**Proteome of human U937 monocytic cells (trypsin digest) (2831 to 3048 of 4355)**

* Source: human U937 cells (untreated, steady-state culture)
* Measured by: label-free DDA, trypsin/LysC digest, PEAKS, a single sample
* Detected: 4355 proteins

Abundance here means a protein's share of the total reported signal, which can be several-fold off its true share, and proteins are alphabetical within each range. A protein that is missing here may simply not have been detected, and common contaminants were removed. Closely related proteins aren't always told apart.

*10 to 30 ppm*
* AAMDC
* ABCC4
* ACSF3
* ADAR
* ADO
* AGPAT3
* AGPAT5
* AHCYL1
* AK4
* AMFR
* ARAF
* ARHGEF7
* ASF1A
* ASPH
* ATP6V0D1
* ATP6V1F
* BACC1
* BAX
* BPNT1
* BRD3
* CARD9
* CBL
* CCDC137
* CCDC86
* CDC123
* CDC34
* CDK7
* CHI3L1
* CHUK
* CLEC12A
* CLU
* CMSS1
* CNPY3
* COA4
* COG3
* COMMD4
* COX20
* CSNK1E
* CTNNA1
* DCAF1
* DECR2
* DHCR7
* DMXL2
* DNAJC3
* DUS2
* EMC3
* EML3
* ENOPH1
* EP300
* EPS15L1
* ERAL1
* ERI3
* FAF2
* FCN1
* FEZ2
* FNDC3B
* FRYL
* GABRA4
* GAMT
* GBA1
* GEMIN8
* GFI1
* GIT1
* GMIP
* GMPR
* GOLGA4
* GUF1
* HABP2
* HDAC7
* HEBP1
* HECTD3
* IMPA2
* INTS1
* IRAK4
* KGD4
* KLF16
* LANCL2
* LRCH4
* LRMDA
* LRSAM1
* MAP3K2
* MBD4
* MED15
* MFSD1
* MIPEP
* MORF4L2
* MRPL13
* MRPL22
* MRPL9
* MRPS33
* MTFP1
* NCEH1
* NDRG3
* NDUFA6
* NDUFB1
* NELFE
* NOP10
* NPEPL1
* NUP85
* OARD1
* OCRL
* ORC6
* OXA1L
* PACC1
* PAIP1
* PCIF1
* PDXP
* PHPT1
* POLA2
* POLR1F
* POLR2G
* PPIL2
* PPP1R7
* PPP4R3B
* PPP6C
* PPWD1
* PRKCB
* PRMT7
* PRRC2A
* PTDSS1
* PTPRJ
* PUF60
* RABAC1
* RAD54L2
* RBBP9
* RBM6
* RDH13
* RHOT1
* RNASE3
* RNF214
* RPP38
* RPUSD3
* RSL24D1
* SEPHS1
* SHFL
* SLAIN2
* SLC25A10
* SLC25A11
* SLC35B2
* SLFN11
* SLU7
* SMYD3
* SPG7
* SQSTM1
* SSU72
* STAT1
* STX3
* SUPV3L1
* SURF4
* TAF4
* TAF6
* TAPT1
* TBC1D23
* TDRD3
* TMA16
* TRAPPC13
* TRIM21
* TUBB3
* UBE2G2
* UBE2S
* UBN2
* UQCRFS1
* USP16
* USP28
* VPS33A
* VSIR
* WDR4
* YRDC
* YTHDC2
* ZBTB7B
* ZDHHC3

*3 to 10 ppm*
* ACTR5
* C15orf40
* C1orf50
* CDK4
* CIT
* CTPS2
* DFFA
* DNAJC1
* DRAP1
* DUSP12
* EED
* EIF3K
* ENO2
* ENY2
* EP400
* EZH2
* GOLM1
* GRK6
* HIRA
* HLA-DRA
* KDM5B
* LAMTOR3
* LCLAT1
* MAIP1
* MANBA
* MRPL53
* MTM1
* MTRR
* NCKIPSD
* NDUFA5
* PCDH8
* PTGR3
* PTPN23
* PURB
* RAB18
* RFX1
* RGS10
* RPRD1A
* SREK1
* TEX2
* TGFBRAP1
* TOLLIP
* TRAPPC11
* TTC5
* TUBGCP4
* YY1
* ZNG1B